**Cavia porcellus Ribos_L4_asso_C domain-containing protein (RPL4)**

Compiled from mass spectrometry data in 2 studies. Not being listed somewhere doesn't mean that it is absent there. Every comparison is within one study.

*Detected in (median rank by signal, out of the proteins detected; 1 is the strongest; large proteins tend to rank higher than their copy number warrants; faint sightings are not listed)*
* retina; rank 430 of 6600 (1 study)
* sclera; rank 450 of 6100 (1 study)
* choroid; rank 700 of 6700 (1 study)
* cochlea; rank 390 of 1300 (1 study)